**tnpo2, Transportin 2 (Importin 3, Karyopherin beta 2b), Danio rerio**

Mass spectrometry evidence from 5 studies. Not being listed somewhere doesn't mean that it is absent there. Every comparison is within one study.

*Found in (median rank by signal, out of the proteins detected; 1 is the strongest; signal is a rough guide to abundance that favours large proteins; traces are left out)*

- larva | no. 1800 of 6000 (1 study)
- larval trunk | no. 1900 of 5700 (1 study)
- eye | no. 1500 of 2700 (1 study)
- embryo | no. 2900 of 7700 (1 study)
- ventricle | no. 2700 of 5000 (1 study)
- atrium | no. 3100 of 5300 (1 study)